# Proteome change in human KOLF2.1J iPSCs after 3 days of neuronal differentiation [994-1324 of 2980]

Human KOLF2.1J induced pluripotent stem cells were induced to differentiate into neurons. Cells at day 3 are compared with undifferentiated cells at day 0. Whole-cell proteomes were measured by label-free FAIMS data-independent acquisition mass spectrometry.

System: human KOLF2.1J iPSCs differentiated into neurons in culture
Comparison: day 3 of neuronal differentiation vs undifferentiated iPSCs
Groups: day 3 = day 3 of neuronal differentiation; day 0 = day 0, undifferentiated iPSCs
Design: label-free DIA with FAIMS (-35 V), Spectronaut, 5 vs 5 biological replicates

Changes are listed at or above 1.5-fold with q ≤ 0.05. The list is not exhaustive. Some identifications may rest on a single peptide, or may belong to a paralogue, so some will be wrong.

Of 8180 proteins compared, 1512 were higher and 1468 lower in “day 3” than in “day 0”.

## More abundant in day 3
Brain acid soluble protein 1 (BASP1) | 3.2×
Nuclear receptor-interacting protein 1 (NRIP1) | 3.2×
Leucine zipper putative tumor suppressor 3 (LZTS3) | 3.2×
Syntaxin-1A (STX1A) | 3.2×
Signal peptidase complex catalytic subunit SEC11C (SEC11C) | 3.2×
Proton-coupled amino acid transporter 1 (SLC36A1) | 3.2×
FH1/FH2 domain-containing protein 3 (FHOD3) | 3.2×
Cell adhesion molecule 2 (CADM2) | 3.2×
Semaphorin-6B (SEMA6B) | 3.2×
Protein SERAC1 (SERAC1) | 3.2×
Homeobox and leucine zipper protein Homez (HOMEZ) | 3.2×
Polypeptide N-acetylgalactosaminyltransferase 10 (GALNT10) | 3.2×
Opioid growth factor receptor-like protein 1 (OGFRL1) | 3.2×
G-protein-signaling modulator 2 (GPSM2) | 3.2×
Nuclear receptor coactivator 1 (NCOA1) | 3.1×
Tubulin alpha chain-like 3 (TUBAL3) | 3.1×
E3 ubiquitin-protein ligase TRIM62 (TRIM62) | 3.1×
Protein DOP1B (DOP1B) | 3.1×
Centrobin (CNTROB) | 3.1×
Putative monooxygenase p33MONOX (KIAA1191) | 3.1×
Calcium/calmodulin-dependent protein kinase type IV (CAMK4) | 3.1×
F-box/LRR-repeat protein 16 (FBXL16) | 3.1×
Calmegin (CLGN) | 3.1×
Protein phosphatase 1E (PPM1E) | 3.1×
DCC-interacting protein 13-beta (APPL2) | 3.1×
Krueppel-like factor 12 (KLF12) | 3.1×
Atypical kinase COQ8A, mitochondrial (COQ8A) | 3.1×
BPTF-associated chromatin complex component 1 (BACC1) | 3.1×
Nicotinamide/nicotinic acid mononucleotide adenylyltransferase 1 (NMNAT1) | 3.1×
Carboxypeptidase E (CPE) | 3.1×
TBC1 domain family member 16 (TBC1D16) | 3.1×
Sorbin and SH3 domain-containing protein 1 (SORBS1) | 3.1×
Adhesion G protein-coupled receptor A3 (ADGRA3) | 3×
Echinoderm microtubule-associated protein-like 1 (EML1) | 3×
Zinc finger SWIM domain-containing protein 6 (ZSWIM6) | 3×
Rho GTPase-activating protein 42 (ARHGAP42) | 3×
Intermembrane lipid transfer protein VPS13C (VPS13C) | 3×
Formin-like protein 2 (FMNL2) | 3×
Protein CBFA2T1 (RUNX1T1) | 3×
Serine/threonine-protein kinase BRSK2 (BRSK2) | 3×
Long-chain-fatty-acid--CoA ligase 1 (ACSL1) | 3×
Dynamin-binding protein (DNMBP) | 3×
Ephrin-B1 (EFNB1) | 3×
C-myc promoter-binding protein (DENND4A) | 3×
Neuropilin and tolloid-like protein 2 (NETO2) | 3×
Regulating synaptic membrane exocytosis 2 (RIMS2) | 3×
Voltage-dependent calcium channel subunit alpha-2/delta-1 (CACNA2D1) | 3×
Fibronectin type-III domain-containing protein 3A (FNDC3A) | 3×
Histone H1.4 (H1-4) | 3×
Kelch-like protein 42 (KLHL42) | 3×
Histone-lysine N-methyltransferase NSD3 (NSD3) | 3×
Tigger transposable element-derived protein 2 (TIGD2) | 3×
SNARE-associated protein Snapin (SNAPIN) | 3×
Endoplasmic reticulum junction formation protein lunapark (LNPK) | 3×
Receptor expression-enhancing protein 3 (REEP3) | 3×
Protein disulfide-isomerase A5 (PDIA5) | 3×
TRPM8 channel-associated factor 1 (TCAF1) | 2.9×
Syntaxin-12 (STX12) | 2.9×
Frizzled-3 (FZD3) | 2.9×
Ras-related protein Rab-8B (RAB8B) | 2.9×
Neuroligin-2 (NLGN2) | 2.9×
Protogenin (PRTG) | 2.9×
Amyloid-beta A4 precursor protein-binding family A member 2 (APBA2) | 2.9×
Phytanoyl-CoA dioxygenase domain-containing protein 1 (PHYHD1) | 2.9×
Prenylcysteine oxidase 1-like (PCYOX1L) | 2.9×
Phosphatidylinositol 3-kinase regulatory subunit alpha (PIK3R1) | 2.9×
Sex comb on midleg-like protein 2 (SCML2) | 2.9×
Serine protease 23 (PRSS23) | 2.9×
Zinc finger protein 664 (ZNF664) | 2.9×
Active breakpoint cluster region-related protein (ABR) | 2.9×
Adhesion G protein-coupled receptor L3 (ADGRL3) | 2.9×
Reticulon-2 (RTN2) | 2.9×
Microtubule-associated protein 1 light chain 3 beta 2 (MAP1LC3B2/MAP1LC3B) | 2.9×
Syntaxin-1B (STX1B) | 2.9×
Glycylpeptide N-tetradecanoyltransferase 2 (NMT2) | 2.9×
E3 ubiquitin-protein ligase TRIM41 (TRIM41) | 2.9×
Dual specificity protein kinase CLK3 (CLK3) | 2.9×
F-box/LRR-repeat protein 20 (FBXL20) | 2.9×
Arf-GAP with SH3 domain, ANK repeat and PH domain-containing protein 1 (ASAP1) | 2.9×
Coiled-coil domain-containing protein 50 (CCDC50) | 2.9×
Telomeric repeat-binding factor 2-interacting protein 1 (TERF2IP) | 2.9×
Endonuclease/exonuclease/phosphatase family domain-containing protein 1 (EEPD1) | 2.8×
StAR-related lipid transfer protein 13 (STARD13) | 2.8×
Protein ELFN1 (ELFN1) | 2.8×
WAS/WASL-interacting protein family member 1 (WIPF1) | 2.8×
Microtubule-associated protein RP/EB family member 3 (MAPRE3) | 2.8×
Syntaxin-2 (STX2) | 2.8×
Transmembrane protein 104 (TMEM104) | 2.8×
Palmitoyltransferase ZDHHC6 (ZDHHC6) | 2.8×
ATPase family AAA domain-containing protein 2 (ATAD2) | 2.8×
NF-kappa-B inhibitor-interacting Ras-like protein 1 (NKIRAS1) | 2.8×
Very long-chain specific acyl-CoA dehydrogenase, mitochondrial (ACADVL) | 2.8×
La-related protein 7 (LARP7) | 2.8×
Deoxyribose-phosphate aldolase (DERA) | 2.8×
Sorting nexin-18 (SNX18) | 2.8×
TBC1 domain family member 24 (TBC1D24) | 2.8×
Dihydropyrimidinase-related protein 1 (CRMP1) | 2.8×
6-phosphofructo-2-kinase/fructose-2,6-bisphosphatase 3 (PFKFB3) | 2.8×
Neurocalcin-delta (NCALD) | 2.8×
Galactosylgalactosylxylosylprotein 3-beta-glucuronosyltransferase 3 (B3GAT3) | 2.8×
Protein disulfide isomerase CRELD1 (CRELD1) | 2.8×
LETM1 domain-containing protein 1 (LETMD1) | 2.8×
Medium-chain specific acyl-CoA dehydrogenase, mitochondrial (ACADM) | 2.8×
Sialate O-acetylesterase (SIAE) | 2.8×
Peptide chain release factor 1-like, mitochondrial (MTRF1L) | 2.8×
Polypeptide N-acetylgalactosaminyltransferase 17 (GALNT17) | 2.7×
Glutathione S-transferase LANCL1 (LANCL1) | 2.7×
EMILIN-1 (EMILIN1) | 2.7×
Dihydrolipoyllysine-residue succinyltransferase component of 2-oxoglutarate dehydrogenase complex, mitochondrial (DLST) | 2.7×
Neuferricin (CYB5D2) | 2.7×
Liprin-alpha-4 (PPFIA4) | 2.7×
Zinc finger matrin-type protein 4 (ZMAT4) | 2.7×
NDRG family member 4 (NDRG4) | 2.7×
Protein unc-45 homolog B (UNC45B) | 2.7×
Lysosomal acid phosphatase (ACP2) | 2.7×
Acylphosphatase-1 (ACYP1) | 2.7×
Acylphosphatase-2 (ACYP2) | 2.7×
Protocadherin-9 (PCDH9) | 2.7×
Forkhead box protein K1 (FOXK1) | 2.7×
Retinal rod rhodopsin-sensitive cGMP 3',5'-cyclic phosphodiesterase subunit delta (PDE6D) | 2.7×
Elongation factor 1-delta (EEF1D) | 2.7×
Vesicle-trafficking protein SEC22a (SEC22A) | 2.7×
Polypeptide N-acetylgalactosaminyltransferase 11 (GALNT11) | 2.7×
Arylsulfatase A (ARSA) | 2.7×
Aldo-keto reductase family 1 member B1 (AKR1B1) | 2.7×
Zinc finger protein 740 (ZNF740) | 2.7×
Mitochondrial adenyl nucleotide antiporter SLC25A25 (SLC25A25) | 2.7×
E3 ubiquitin-protein ligase CBL-B (CBLB) | 2.7×
Transient receptor potential cation channel subfamily M member 4 (TRPM4) | 2.7×
Transcription factor 12 (TCF12) | 2.7×
Phosphofurin acidic cluster sorting protein 2 (PACS2) | 2.7×
Major centromere autoantigen B (CENPB) | 2.7×
High mobility group protein B2 (HMGB2) | 2.7×
Kelch-like protein 25 (KLHL25) | 2.7×
Thioredoxin-related transmembrane protein 4 (TMX4) | 2.7×
Zinc finger protein 302 (ZNF302) | 2.7×
A disintegrin and metalloproteinase with thrombospondin motifs 19 (ADAMTS19) | 2.7×
H(+)/Cl(-) exchange transporter 6 (CLCN6) | 2.7×
Suppression of tumorigenicity 7 (ST7) | 2.6×
DNA repair endonuclease XPF (ERCC4) | 2.6×
Alpha-(1,6)-fucosyltransferase (FUT8) | 2.6×
3-oxoacyl-[acyl-carrier-protein] synthase, mitochondrial (OXSM) | 2.6×
Chronophin (PDXP) | 2.6×
RNA-binding protein Nova-2 (NOVA2) | 2.6×
Kelch-like protein 22 (KLHL22) | 2.6×
Fucose-1-phosphate guanylyltransferase (FPGT) | 2.6×
Rab-like protein 2B (RABL2B) | 2.6×
Oxysterol-binding protein-related protein 3 (OSBPL3) | 2.6×
Scavenger receptor class F member 2 (SCARF2) | 2.6×
Trimethyllysine dioxygenase, mitochondrial (TMLHE) | 2.6×
GPI inositol-deacylase (PGAP1) | 2.6×
Ornithine decarboxylase (ODC1) | 2.6×
MAP kinase-activated protein kinase 2 (MAPKAPK2) | 2.6×
Polycomb group RING finger protein 3 (PCGF3) | 2.6×
Galactokinase (GALK1) | 2.6×
RNA-binding motif protein, X-linked 2 (RBMX2) | 2.6×
Butyrophilin subfamily 2 member A1 (BTN2A1) | 2.6×
SUN domain-containing protein 1 (SUN1) | 2.6×
1-acyl-sn-glycerol-3-phosphate acyltransferase delta (AGPAT4) | 2.6×
N-lysine methyltransferase SMYD2 (SMYD2) | 2.6×
Protein crumbs homolog 2 (CRB2) | 2.6×
Unconventional myosin-VI (MYO6) | 2.6×
Phosphatidylinositol-3,5-bisphosphate 3-phosphatase MTMR3 (MTMR3) | 2.6×
Nuclear factor NF-kappa-B p105 subunit (NFKB1) | 2.6×
Guanine nucleotide-binding protein G(olf) subunit alpha (GNAL) | 2.6×
Unconventional myosin-Va (MYO5A) | 2.6×

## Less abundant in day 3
Liprin-beta-2 (PPFIBP2) | 2.8×
Clustered mitochondria protein homolog (CLUH) | 2.8×
Synaptosomal-associated protein 23 (SNAP23) | 2.8×
N-myc proto-oncogene protein (MYCN) | 2.8×
Sulfhydryl oxidase 1 (QSOX1) | 2.8×
Proton-transporting V-type ATPase complex assembly regulator TMEM9 (TMEM9) | 2.8×
Dihydropyrimidinase-related protein 3 (DPYSL3) | 2.8×
Pleckstrin homology domain-containing family A member 5 (PLEKHA5) | 2.8×
Pseudouridylate synthase 1 homolog (PUS1) | 2.8×
Glycoprotein-N-acetylgalactosamine 3-beta-galactosyltransferase 1 (C1GALT1) | 2.8×
DENN domain-containing protein 11 (DENND11) | 2.8×
D-2-hydroxyglutarate dehydrogenase, mitochondrial (D2HGDH) | 2.8×
Mis18-binding protein 1 (MIS18BP1) | 2.8×
Interferon gamma receptor 1 (IFNGR1) | 2.8×
Zinc finger protein 595 (ZNF595) | 2.8×
Signal transducer and activator of transcription 3 (STAT3) | 2.8×
Prelamin-A/C (LMNA) | 2.8×
Zinc finger protein 587B (ZNF587B) | 2.7×
Zinc finger and BTB domain-containing protein 3 (ZBTB3) | 2.7×
DNA replication ATP-dependent helicase/nuclease DNA2 (DNA2) | 2.7×
MOB kinase activator 3B (MOB3B) | 2.7×
Ornithine aminotransferase, mitochondrial (OAT) | 2.7×
Heme oxygenase 1 (HMOX1) | 2.7×
A-kinase anchor protein 1, mitochondrial (AKAP1) | 2.7×
Centrosomal protein of 170 kDa protein B (CEP170B) | 2.7×
Protein kinase C and casein kinase substrate in neurons protein 3 (PACSIN3) | 2.7×
Homeobox protein PKNOX1 (PKNOX1) | 2.7×
Cell division cycle-associated protein 2 (CDCA2) | 2.7×
Tetratricopeptide repeat protein 9A (TTC9) | 2.7×
Carbonic anhydrase 14 (CA14) | 2.7×
Keratin, type II cytoskeletal 7 (KRT7) | 2.7×
E3 ubiquitin-protein ligase MARCHF7 (MARCHF7) | 2.7×
Uncharacterized protein KIAA1143 (KIAA1143) | 2.7×
PTB domain-containing engulfment adapter protein 1 (GULP1) | 2.7×
PDZ and LIM domain protein 1 (PDLIM1) | 2.7×
G patch domain-containing protein 4 (GPATCH4) | 2.7×
Protein numb homolog (NUMB) | 2.7×
Disks large-associated protein 5 (DLGAP5) | 2.7×
Nuclear receptor coactivator 4 (NCOA4) | 2.7×
Ephrin type-A receptor 2 (EPHA2) | 2.7×
Protein kinase C zeta type (PRKCZ) | 2.7×
Radical S-adenosyl methionine domain-containing protein 1, mitochondrial (RSAD1) | 2.7×
Dual specificity protein phosphatase 23 (DUSP23) | 2.7×
Syntaxin-3 (STX3) | 2.7×
Zinc finger protein 589 (ZNF589) | 2.7×
Liprin-beta-1 (PPFIBP1) | 2.7×
Cytospin-B (SPECC1) | 2.6×
Neurogenic locus notch homolog protein 3 (NOTCH3) | 2.6×
Phospholipid transfer protein (PLTP) | 2.6×
Aurora kinase A (AURKA) | 2.6×
Claudin-12 (CLDN12) | 2.6×
Protein LRATD2 (LRATD2) | 2.6×
Ephrin type-B receptor 4 (EPHB4) | 2.6×
Uridine-cytidine kinase 2 (UCK2) | 2.6×
DNA repair protein RAD51 homolog 1 (RAD51) | 2.6×
Distal membrane-arm assembly complex protein 1 (DMAC1) | 2.6×
tRNA (cytosine(38)-C(5))-methyltransferase (TRDMT1) | 2.6×
Ras-related protein Rab-3B (RAB3B) | 2.6×
Geminin (GMNN) | 2.6×
Epidermal growth factor receptor kinase substrate 8-like protein 2 (EPS8L2) | 2.6×
Microcephalin (MCPH1) | 2.6×
WD repeat-containing protein 44 (WDR44) | 2.6×
Nuclear ubiquitous casein and cyclin-dependent kinase substrate 1 (NUCKS1) | 2.6×
Rho guanine nucleotide exchange factor 10 (ARHGEF10) | 2.6×
Inactive tyrosine-protein kinase PEAK1 (PEAK1) | 2.6×
SH2 domain-containing protein 4A (SH2D4A) | 2.6×
La-related protein 4 (LARP4) | 2.6×
Epidermal growth factor-like protein 7 (EGFL7) | 2.6×
General transcription factor IIH subunit 2 (GTF2H2/GTF2H2C) | 2.6×
Beta-citrylglutamate synthase B (RIMKLB) | 2.6×
Amyloid-beta precursor protein (APP) | 2.6×
Zinc finger protein 813 (ZNF813) | 2.6×
Translation initiation factor eIF2 assembly protein (CDC123) | 2.6×
Uridine phosphorylase 1 (UPP1) | 2.6×
Interferon-related developmental regulator 2 (IFRD2) | 2.6×
SKA complex subunit 1 (SKA1) | 2.6×
KN motif and ankyrin repeat domain-containing protein 2 (KANK2) | 2.6×
Stomatin (STOM) | 2.6×
SPATS2-like protein (SPATS2L) | 2.6×
Kinesin-like protein KIF18A (KIF18A) | 2.6×
Syntaxin-6 (STX6) | 2.6×
Zinc finger protein 106 (ZNF106) | 2.6×
ATP-dependent DNA helicase Q4 (RECQL4) | 2.6×
G-protein coupled receptor family C group 5 member B (GPRC5B) | 2.5×
Importin-4 (IPO4) | 2.5×
Serine/threonine-protein kinase WNK3 (WNK3) | 2.5×
Voltage-dependent calcium channel gamma-8 subunit (CACNG8) | 2.5×
Refilin-B (RFLNB) | 2.5×
Disabled homolog 1 (DAB1) | 2.5×
Protein sprouty homolog 4 (SPRY4) | 2.5×
Asparagine synthetase [glutamine-hydrolyzing] (ASNS) | 2.5×
E3 ubiquitin/ISG15 ligase TRIM25 (TRIM25) | 2.5×
Natural resistance-associated macrophage protein 2 (SLC11A2) | 2.5×
Equilibrative nucleoside transporter 1 (SLC29A1) | 2.5×
Cyclin-dependent kinase 18 (CDK18) | 2.5×
Solute carrier family 2, facilitated glucose transporter member 10 (SLC2A10) | 2.5×
Putative protein CLUHP3 (CLUHP3) | 2.5×
Neurabin-1 (PPP1R9A) | 2.5×
Cystatin-B (CSTB) | 2.5×
Zyxin (ZYX) | 2.5×
Metalloproteinase inhibitor 3 (TIMP3) | 2.5×
Kinesin-like protein KIF11 (KIF11) | 2.5×
rRNA methyltransferase 1, mitochondrial (MRM1) | 2.5×
Sodium/potassium-transporting ATPase subunit alpha-2 (ATP1A2) | 2.5×
Microsomal glutathione S-transferase 1 (MGST1) | 2.5×
Cilia- and flagella-associated protein 97 (CFAP97) | 2.5×
Kelch repeat and BTB domain-containing protein 8 (KBTBD8) | 2.5×
Centriole and centriolar satellite protein OFD1 (OFD1) | 2.5×
Cyclin-dependent kinase 14 (CDK14) | 2.5×
Protein Niban 2 (NIBAN2) | 2.5×
DNA repair and recombination protein RAD54-like (RAD54L) | 2.5×
Protein phosphatase Slingshot homolog 3 (SSH3) | 2.5×
UTP--glucose-1-phosphate uridylyltransferase (UGP2) | 2.5×
Actin-related protein 2/3 complex subunit 1B (ARPC1B) | 2.5×
GRIP and coiled-coil domain-containing protein 2 (GCC2) | 2.5×
Carbonyl reductase [NADPH] 1 (CBR1) | 2.5×
Tetratricopeptide repeat protein 1 (TTC1) | 2.5×
Protein lin-28 homolog A (LIN28A) | 2.5×
StAR-related lipid transfer protein 4 (STARD4) | 2.5×
DnaJ heat shock protein family (Hsp40) member B6 (DNAJB6) | 2.5×
Tropomyosin alpha-1 chain (TPM1) | 2.5×
F-box only protein 17 (FBXO17) | 2.5×
Ubiquitin-conjugating enzyme E2 S (UBE2S) | 2.5×
Zinc finger protein 101 (ZNF101) | 2.4×
Myosin-7 (MYH7) | 2.4×
GTPase KRas (KRAS) | 2.4×
E3 ubiquitin-protein ligase TRIM11 (TRIM11) | 2.4×
Uncharacterized protein C1orf122 (C1orf122) | 2.4×
Biogenesis of lysosome-related organelles complex 1 subunit 6 (BLOC1S6) | 2.4×
Small ribosomal subunit protein uS4 (RPS9) | 2.4×
Nitric oxide-associated protein 1 (NOA1) | 2.4×
Prostacyclin synthase (PTGIS) | 2.4×
Ubiquitin carboxyl-terminal hydrolase 25 (USP25) | 2.4×
Zinc finger protein 141 (ZNF141) | 2.4×
Alkaline phosphatase, tissue-nonspecific isozyme (ALPL) | 2.4×
Y-box-binding protein 3 (YBX3) | 2.4×
Annexin A11 (ANXA11) | 2.4×
LIM and cysteine-rich domains protein 1 (LMCD1) | 2.4×
Ribosome biogenesis protein SLX9 homolog (SLX9) | 2.4×
Fibrillin-3 (FBN3) | 2.4×
Tubulinyl-Tyr carboxypeptidase 2 (VASH2) | 2.4×
Serine/threonine-protein kinase LMTK2 (LMTK2) | 2.4×
Testin (TES) | 2.4×
Kelch-like protein 7 (KLHL7) | 2.4×
Putative ATP-dependent DNA helicase DDX11-like protein 8 (DDX11L8) | 2.4×
Rho guanine nucleotide exchange factor 40 (ARHGEF40) | 2.4×
Integrin alpha-3 (ITGA3) | 2.4×
Long-chain fatty acid transport protein 3 (SLC27A3) | 2.4×
Methionine aminopeptidase 2 (METAP2) | 2.4×
Dystroglycan 1 (DAG1) | 2.4×
BCL-6 corepressor (BCOR) | 2.4×
NHS-like protein 3 (NHSL3) | 2.4×
Phospholipase B-like 1 (PLBD1) | 2.4×
2-hydroxyacyl-CoA lyase 1 (HACL1) | 2.4×
Protein HEXIM2 (HEXIM2) | 2.4×
Glycogen phosphorylase, muscle form (PYGM) | 2.4×
RING finger and CHY zinc finger domain-containing protein 1 (RCHY1) | 2.4×
Zinc finger protein ZIC 2 (ZIC2) | 2.4×
Keratinocyte-associated transmembrane protein 2 (KCT2) | 2.4×
Pleckstrin homology-like domain family B member 1 (PHLDB1) | 2.4×
Coiled-coil and C2 domain-containing protein 1B (CC2D1B) | 2.4×
Chloride intracellular channel protein 1 (CLIC1) | 2.4×
Galectin-related protein (LGALSL) | 2.4×
Gamma-enolase (ENO2) | 2.4×
Zinc finger protein 625 (ZNF625) | 2.4×